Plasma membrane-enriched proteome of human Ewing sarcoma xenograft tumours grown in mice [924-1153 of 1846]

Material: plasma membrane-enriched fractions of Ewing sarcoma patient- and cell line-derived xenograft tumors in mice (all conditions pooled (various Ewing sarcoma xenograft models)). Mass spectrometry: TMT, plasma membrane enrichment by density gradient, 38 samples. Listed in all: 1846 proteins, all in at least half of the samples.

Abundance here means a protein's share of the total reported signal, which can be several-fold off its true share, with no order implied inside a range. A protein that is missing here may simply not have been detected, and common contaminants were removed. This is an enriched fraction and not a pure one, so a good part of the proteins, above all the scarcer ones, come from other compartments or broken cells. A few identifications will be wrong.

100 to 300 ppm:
- Very long-chain specific acyl-CoA dehydrogenase, mitochondrial (ACADVL): usual location: mitochondrion
- Acetyl-CoA acetyltransferase, mitochondrial (ACAT1): usual location: mitochondrion
- Angiotensin-converting enzyme (ACE): usual location: cell membrane and cytoplasm
- Aconitate hydratase, mitochondrial (ACO2): usual location: mitochondrion
- Adenylate cyclase type 9 (ADCY9): usual location: cell membrane
- Mitochondrial inner membrane m-AAA protease component AFG3L2 (AFG3L2): usual location: mitochondrion
- 1-acyl-sn-glycerol-3-phosphate acyltransferase gamma (AGPAT3): usual location: endoplasmic reticulum and nucleus
- Aminoacyl tRNA synthase complex-interacting multifunctional protein 1 (AIMP1): usual location: nucleus and cytoplasm
- Fructose-bisphosphate aldolase C (ALDOC)
- Chitobiosyldiphosphodolichol beta-mannosyltransferase (ALG1): usual location: endoplasmic reticulum
- THO complex subunit 4 (ALYREF): usual location: nucleus and cytoplasm
- Anthrax toxin receptor 1 (ANTXR1): usual location: cell membrane and cell projection
- Annexin A4 (ANXA4): usual location: zymogen granule membrane
- Annexin A7 (ANXA7)
- AP-2 complex subunit sigma (AP2S1): usual location: cell membrane and membrane
- Protein APCDD1 (APCDD1): usual location: cell membrane
- ADP-ribosylation factor 4 (ARF4): usual location: Golgi and membrane
- Rho GTPase-activating protein 17 (ARHGAP17): usual location: membrane and cytoplasm
- Rho GDP-dissociation inhibitor 2 (ARHGDIB): usual location: cytoplasm and cytosol
- PRA1 family protein 3 (ARL6IP5): usual location: endoplasmic reticulum and cell membrane
- Actin-related protein 2/3 complex subunit 1A (ARPC1A): usual location: cytoplasm and cytoskeleton
- Atlastin-1 (ATL1): usual location: endoplasmic reticulum and Golgi
- ATP synthase F(1) complex subunit delta, mitochondrial (ATP5F1D): usual location: mitochondrion
- ATP synthase peripheral stalk subunit d, mitochondrial (ATP5PD): usual location: mitochondrion
- ATP synthase peripheral stalk subunit F6, mitochondrial (ATP5PF): usual location: mitochondrion
- Apoptosis regulator BAX (BAX): usual location: mitochondrion and cytoplasm
- Bcl-2-like protein 13 (BCL2L13): usual location: mitochondrion and nucleus
- BH3-interacting domain death agonist (BID): usual location: cytoplasm and mitochondrion
- BolA-like protein 2 (BOLA2): usual location: cytoplasm and nucleus
- Bone marrow stromal antigen 2 (BST2): usual location: Golgi and cell membrane
- Caveolin-2 (CAV2): usual location: nucleus and cytoplasm
- Caveolae-associated protein 1 (CAVIN1): usual location: membrane and caveola
- Carbonyl reductase [NADPH] 1 (CBR1): usual location: cytoplasm
- Cell cycle and apoptosis regulator protein 2 (CCAR2): usual location: nucleus and cytoplasm
- CD59 glycoprotein (CD59): usual location: cell membrane and secreted
- Cadherin-1 (CDH1): usual location: cell junction and adherens junction
- Cadherin-13 (CDH13): usual location: cell membrane and cytoplasm
- Cofilin-2 (CFL2): usual location: nucleus and cytoplasm
- Charged multivesicular body protein 6 (CHMP6): usual location: endomembrane system and endosome membrane
- H(+)/Cl(-) exchange transporter 7 (CLCN7): usual location: lysosome
- Cytosolic non-specific dipeptidase (CNDP2): usual location: cytoplasm
- Protein canopy homolog 3 (CNPY3): usual location: endoplasmic reticulum
- Contactin-1 (CNTN1): usual location: cell membrane
- COP9 signalosome complex subunit 2 (COPS2): usual location: cytoplasm and nucleus
- COP9 signalosome complex subunit 4 (COPS4): usual location: cytoplasm and nucleus
- Cytochrome c oxidase subunit 5A, mitochondrial (COX5A): usual location: mitochondrion
- Cytochrome c oxidase subunit 6C (COX6C): usual location: mitochondrion
- Cullin-1 (CUL1)
- Plasma membrane ascorbate-dependent reductase CYBRD1 (CYBRD1): usual location: cell membrane and apical cell membrane
- Cytoplasmic FMR1-interacting protein 1 (CYFIP1): usual location: cytoplasm and perinuclear region
- Cytochrome P450 7B1 (CYP7B1): usual location: endoplasmic reticulum and microsome membrane
- Disheveled-associated activator of morphogenesis 1 (DAAM1): usual location: cytoplasm and cytoskeleton
- DNA damage-binding protein 1 (DDB1): usual location: cytoplasm and nucleus
- ATP-dependent RNA helicase DDX19B (DDX19B): usual location: cytoplasm and nucleus
- Dehydrogenase/reductase SDR family member 7 (DHRS7): usual location: endoplasmic reticulum
- Dehydrogenase/reductase SDR family member 7B (DHRS7B): usual location: endoplasmic reticulum
- ATP-dependent RNA helicase DHX15 (DHX15): usual location: nucleus and nucleolus
- Dihydrolipoyl dehydrogenase, mitochondrial (DLD): usual location: mitochondrion and nucleus
- Disks large homolog 1 (DLG1): usual location: cell membrane and basolateral cell membrane
- DnaJ homolog subfamily A member 2 (DNAJA2): usual location: membrane
- Dolichol-phosphate mannosyltransferase subunit 1 (DPM1): usual location: endoplasmic reticulum
- Dysferlin (DYSF): usual location: cell membrane and sarcolemma
- Eukaryotic translation initiation factor 2 subunit 1 (EIF2S1): usual location: cytoplasm and stress granule
- Eukaryotic translation initiation factor 3 subunit D (EIF3D): usual location: cytoplasm
- Eukaryotic translation initiation factor 3 subunit E (EIF3E): usual location: cytoplasm and nucleus
- Eukaryotic translation initiation factor 3 subunit L (EIF3L): usual location: cytoplasm
- ER membrane protein complex subunit 2 (EMC2): usual location: endoplasmic reticulum
- Ephrin type-A receptor 2 (EPHA2): usual location: cell membrane and cell projection
- Endoplasmic reticulum-Golgi intermediate compartment protein 3 (ERGIC3): usual location: endoplasmic reticulum and Golgi
- Eukaryotic peptide chain release factor subunit 1 (ETF1): usual location: cytoplasm
- Ethanolamine kinase 1 (ETNK1): usual location: cytoplasm
- F-box/LRR-repeat protein 20 (FBXL20): usual location: cytoplasm
- RNA-binding protein FUS (FUS): usual location: nucleus
- Glucose-6-phosphate 1-dehydrogenase (G6PD): usual location: cytoplasm and cytosol
- Gem-associated protein 5 (GEMIN5): usual location: nucleus and nucleoplasm
- Golgi-associated plant pathogenesis-related protein 1 (GLIPR2): usual location: Golgi
- Lactoylglutathione lyase (GLO1)
- Golgin subfamily A member 7 (GOLGA7): usual location: Golgi
- Golgi SNAP receptor complex member 1 (GOSR1): usual location: Golgi
- Glycerol-3-phosphate acyltransferase 4 (GPAT4): usual location: endoplasmic reticulum
- Gelsolin (GSN): usual location: cytoplasm and cytoskeleton
- Glutathione S-transferase Mu 3 (GSTM3): usual location: cytoplasm
- HLA class I histocompatibility antigen, C alpha chain (HLA-C): usual location: cell membrane and endoplasmic reticulum
- Heterogeneous nuclear ribonucleoprotein D0 (HNRNPD): usual location: nucleus and cytoplasm
- Heterogeneous nuclear ribonucleoprotein H (HNRNPH1): usual location: nucleus and nucleoplasm
- Hypoxanthine-guanine phosphoribosyltransferase (HPRT1): usual location: cytoplasm
- 3-hydroxyacyl-CoA dehydrogenase type-2 (HSD17B10): usual location: mitochondrion
- 3-keto-steroid reductase/17-beta-hydroxysteroid dehydrogenase 7 (HSD17B7): usual location: endoplasmic reticulum
- Intercellular adhesion molecule 2 (ICAM2): usual location: membrane and cell projection
- Isocitrate dehydrogenase [NADP], mitochondrial (IDH2): usual location: mitochondrion
- Importin-4 (IPO4): usual location: cytoplasm and nucleus
- E3 ubiquitin-protein ligase Itchy homolog (ITCH): usual location: cell membrane and cytoplasm
- Integrin beta-2 (ITGB2): usual location: cell membrane and membrane raft
- KH domain-containing, RNA-binding, signal transduction-associated protein 1 (KHDRBS1): usual location: nucleus and cytoplasm
- Kynurenine 3-monooxygenase (KMO): usual location: mitochondrion
- Importin subunit alpha-4 (KPNA3): usual location: cytoplasm and nucleus
- Ragulator complex protein LAMTOR1 (LAMTOR1): usual location: lysosome and late endosome membrane
- Ragulator complex protein LAMTOR5 (LAMTOR5): usual location: lysosome and cytoplasm
- Leucine-rich repeat and immunoglobulin-like domain-containing nogo receptor-interacting protein 1 (LINGO1): usual location: cell membrane
- Volume-regulated anion channel subunit LRRC8D (LRRC8D): usual location: cell membrane and endoplasmic reticulum
- Putative RNA-binding protein Luc7-like 2 (LUC7L2): usual location: nucleus and nucleoplasm
- Cation-dependent mannose-6-phosphate receptor (M6PR): usual location: lysosome
- Dolichyl-diphosphooligosaccharide--protein glycosyltransferase subunit MAGT1 (MAGT1): usual location: cell membrane and endoplasmic reticulum
- Microtubule-associated protein 1B (MAP1B): usual location: cytoplasm and cytoskeleton
- Mitogen-activated protein kinase kinase kinase kinase 4 (MAP4K4): usual location: cytoplasm
- Microtubule-associated protein RP/EB family member 1 (MAPRE1): usual location: cytoplasm and cytoskeleton
- Methionine--tRNA ligase, cytoplasmic (MARS1): usual location: cytoplasm and cytosol
- Acyl-coenzyme A thioesterase MBLAC2 (MBLAC2): usual location: endoplasmic reticulum and cell membrane
- Myelin basic protein (MBP): usual location: myelin membrane and nucleus
- Multiple coagulation factor deficiency protein 2 (MCFD2): usual location: endoplasmic reticulum and Golgi
- DNA replication licensing factor MCM3 (MCM3): usual location: nucleus and chromosome
- DNA replication licensing factor MCM5 (MCM5): usual location: nucleus and chromosome
- LRP chaperone MESD (MESD): usual location: endoplasmic reticulum
- Mannose-P-dolichol utilization defect 1 protein (MPDU1): usual location: membrane
- Metaxin-1 (MTX1): usual location: membrane and mitochondrion
- Unconventional myosin-X (MYO10): usual location: cytoplasm and cytosol
- Nascent polypeptide-associated complex subunit alpha (NACA): usual location: cytoplasm and nucleus
- Nucleosome assembly protein 1-like 4 (NAP1L4): usual location: nucleus and cytoplasm
- Gamma-soluble NSF attachment protein (NAPG): usual location: membrane and Golgi
- NBAS subunit of NRZ tethering complex (NBAS): usual location: cytoplasm and endoplasmic reticulum
- NADH dehydrogenase [ubiquinone] 1 alpha subcomplex subunit 5 (NDUFA5): usual location: mitochondrion
- NADH dehydrogenase [ubiquinone] 1 beta subcomplex subunit 10 (NDUFB10): usual location: mitochondrion
- NADH dehydrogenase [ubiquinone] 1 beta subcomplex subunit 5, mitochondrial (NDUFB5): usual location: mitochondrion
- NADH dehydrogenase [ubiquinone] flavoprotein 1, mitochondrial (NDUFV1): usual location: mitochondrion
- Nectin-2 (NECTIN2): usual location: cell membrane
- Neogenin (NEO1): usual location: cell membrane
- Tumor necrosis factor receptor superfamily member 16 (NGFR): usual location: cell membrane and cytoplasm
- Na(+)/H(+) exchange regulatory cofactor NHE-RF2 (NHERF2): usual location: endomembrane system and nucleus
- Nucleolar protein 58 (NOP58): usual location: nucleus and nucleolus
- Dynamin-like GTPase OPA1, mitochondrial (OPA1): usual location: mitochondrion
- Ubiquitin thioesterase OTUB1 (OTUB1): usual location: cytoplasm
- Pannexin-1 (PANX1): usual location: cell membrane and endoplasmic reticulum
- Bifunctional 3'-phosphoadenosine 5'-phosphosulfate synthase 1 (PAPSS1)
- Pre-B-cell leukemia transcription factor-interacting protein 1 (PBXIP1): usual location: cytoplasm and cytoskeleton
- Poly(rC)-binding protein 2 (PCBP2): usual location: nucleus and cytoplasm
- Protocadherin-17 (PCDH17): usual location: cell membrane
- Platelet-derived growth factor receptor beta (PDGFRB): usual location: cell membrane and cytoplasmic vesicle
- Peroxisomal membrane protein PEX14 (PEX14): usual location: peroxisome
- Phosphoethanolamine/phosphocholine phosphatase (PHOSPHO1): usual location: extracellular vesicle
- Phosphatidylinositol 4-kinase alpha (PI4KA): usual location: cytoplasm and cell membrane
- Protein phosphatase 1G (PPM1G): usual location: cytoplasm and membrane
- Serine/threonine-protein phosphatase PP1-gamma catalytic subunit (PPP1CC): usual location: cytoplasm and nucleus
- Serine/threonine-protein phosphatase 2A catalytic subunit alpha isoform (PPP2CA): usual location: cytoplasm and nucleus
- Thioredoxin-dependent peroxide reductase, mitochondrial (PRDX3): usual location: mitochondrion and cytoplasm
- Peroxiredoxin-5, mitochondrial (PRDX5): usual location: mitochondrion and cytoplasm
- Protein kinase C alpha type (PRKCA): usual location: cytoplasm and cell membrane
- Prosaposin (PSAP): usual location: lysosome and secreted
- Proteasome subunit alpha type-1 (PSMA1): usual location: cytoplasm and nucleus
- 26S proteasome non-ATPase regulatory subunit 13 (PSMD13)
- 26S proteasome non-ATPase regulatory subunit 5 (PSMD5)
- Tyrosine-protein phosphatase non-receptor type 1 (PTPN1): usual location: endoplasmic reticulum
- Tyrosine-protein phosphatase non-receptor type 13 (PTPN13): usual location: cytoplasm and cytoskeleton
- Glycogen phosphorylase, brain form (PYGB)
- Sulfhydryl oxidase 2 (QSOX2): usual location: membrane and secreted
- Ras-related protein Rab-13 (RAB13): usual location: cell membrane and cytoplasmic vesicle membrane
- Ras-related protein Rab-34 (RAB34): usual location: cytoplasm and Golgi
- UV excision repair protein RAD23 homolog B (RAD23B): usual location: nucleus and cytoplasm
- Ras-related protein Ral-B (RALB): usual location: cell membrane and midbody
- Ras-related protein Rap-2c (RAP2C): usual location: cytoplasm and recycling endosome membrane
- Protein RCC2 (RCC2): usual location: nucleus and nucleolus
- Receptor expression-enhancing protein 5 (REEP5): usual location: endoplasmic reticulum and sarcoplasmic reticulum membrane
- Protein RER1 (RER1): usual location: Golgi
- Regulator of G-protein signaling 19 (RGS19): usual location: membrane
- Replication protein A 14 kDa subunit (RPA3): usual location: nucleus
- Large ribosomal subunit protein uL16 (RPL10): usual location: cytoplasm
- Large ribosomal subunit protein eL14 (RPL14): usual location: cytoplasm
- Large ribosomal subunit protein eL21 (RPL21): usual location: cytoplasm and cytosol
- Large ribosomal subunit protein eL22 (RPL22): usual location: cytoplasm
- Large ribosomal subunit protein eL42 (RPL36A): usual location: cytoplasm
- Large ribosomal subunit protein P1 (RPLP1)
- Small ribosomal subunit protein eS12 (RPS12): usual location: cytoplasm and nucleus
- Small ribosomal subunit protein uS11 (RPS14): usual location: cytoplasm and nucleus
- Small ribosomal subunit protein uS8 (RPS15A): usual location: cytoplasm and nucleus
- RNA transcription, translation and transport factor protein (RTRAF): usual location: nucleus and cytoplasm
- Serine--tRNA ligase, cytoplasmic (SARS1): usual location: cytoplasm and nucleus
- Secretory carrier-associated membrane protein 2 (SCAMP2): usual location: Golgi and recycling endosome membrane
- Sterol carrier protein 2 (SCP2): usual location: peroxisome and cytoplasm
- Protein sidekick-1 (SDK1): usual location: cell membrane and synapse
- Protein SEC13 homolog (SEC13): usual location: cytoplasmic vesicle and copii-coated vesicle membrane
- Protein transport protein Sec24C (SEC24C): usual location: cytoplasmic vesicle and copii-coated vesicle membrane
- Splicing factor 3A subunit 1 (SF3A1): usual location: nucleus
- Splicing factor 3B subunit 3 (SF3B3): usual location: nucleus
- Solute carrier family 12 member 6 (SLC12A6): usual location: cell membrane and basolateral cell membrane
- Excitatory amino acid transporter 1 (SLC1A3): usual location: cell membrane
- ADP/ATP translocase 3 (SLC25A6): usual location: mitochondrion and membrane
- Solute carrier family 26 member 6 (SLC26A6): usual location: cell membrane and apical cell membrane
- Zinc transporter SLC39A7 (SLC39A7): usual location: endoplasmic reticulum and Golgi
- High affinity cationic amino acid transporter 1 (SLC7A1): usual location: cell membrane
- Sodium/hydrogen exchanger 6 (SLC9A6): usual location: endosome membrane and recycling endosome membrane
- Solute carrier organic anion transporter family member 5A1 (SLCO5A1): usual location: cell membrane
- Schlafen family member 11 (SLFN11): usual location: nucleus and chromosome
- Structural maintenance of chromosomes protein 1A (SMC1A): usual location: nucleus and chromosome
- Small nuclear ribonucleoprotein Sm D2 (SNRPD2): usual location: cytoplasm and cytosol
- Sorting nexin-6 (SNX6): usual location: early endosome and early endosome membrane
- Protein spinster homolog 1 (SPNS1): usual location: lysosome and mitochondrion
- Serine palmitoyltransferase 2 (SPTLC2): usual location: endoplasmic reticulum
- Signal recognition particle subunit SRP54 (SRP54): usual location: nucleus and cytoplasm
- Translocon-associated protein subunit gamma (SSR3): usual location: endoplasmic reticulum
- Dolichyl-diphosphooligosaccharide--protein glycosyltransferase subunit STT3B (STT3B): usual location: endoplasmic reticulum
- Syntaxin-6 (STX6): usual location: Golgi and recycling endosome membrane
- Syntaxin-8 (STX8): usual location: membrane
- Syntaxin-binding protein 1 (STXBP1): usual location: cytoplasm and cytosol
- SUN domain-containing protein 2 (SUN2): usual location: nucleus and endosome membrane
- Nesprin-2 (SYNE2): usual location: nucleus and sarcoplasmic reticulum membrane
- Transgelin-2 (TAGLN2)
- Tubulin-specific chaperone D (TBCD): usual location: cell junction and tight junction
- Trans-Golgi network integral membrane protein 2 (TGOLN2): usual location: cell membrane and Golgi
- Thy-1 membrane glycoprotein (THY1): usual location: cell membrane
- Mitochondrial import inner membrane translocase subunit TIM50 (TIMM50): usual location: mitochondrion and nucleus
- Transmembrane protein 119 (TMEM119): usual location: cell membrane and cytoplasm
- Transmembrane protein 192 (TMEM192): usual location: lysosome and late endosome
- Transmembrane protein 87B (TMEM87B): usual location: Golgi
- Tropomodulin-3 (TMOD3): usual location: cytoplasm and cytoskeleton
- Tropomyosin alpha-3 chain (TPM3): usual location: cytoplasm and cytoskeleton
- Tetraspanin-14 (TSPAN14): usual location: cell membrane
- Translocator protein (TSPO): usual location: mitochondrion
- Tetratricopeptide repeat protein 7B (TTC7B): usual location: cytoplasm and cytosol
- Thioredoxin-like protein 1 (TXNL1): usual location: cytoplasm and nucleus
- Splicing factor U2AF 65 kDa subunit (U2AF2): usual location: nucleus
- SUMO-conjugating enzyme UBC9 (UBE2I): usual location: nucleus and cytoplasm
- Ubiquitin carboxyl-terminal hydrolase isozyme L5 (UCHL5): usual location: cytoplasm and nucleus
- Ufm1-specific protease 2 (UFSP2): usual location: endoplasmic reticulum and cytoplasm
- Uridine 5'-monophosphate synthase (UMPS)
- Protein unc-45 homolog A (UNC45A): usual location: cytoplasm and perinuclear region
- Vang-like protein 2 (VANGL2): usual location: cell membrane
- Vezatin (VEZT): usual location: cell membrane and cell projection
- Vacuolar protein sorting-associated protein 4B (VPS4B): usual location: late endosome membrane
- Tryptophan--tRNA ligase, cytoplasmic (WARS1): usual location: cytoplasm
- WD repeat-containing protein 1 (WDR1): usual location: cytoplasm and cytoskeleton
- Palmitoyltransferase ZDHHC20 (ZDHHC20): usual location: Golgi and cell membrane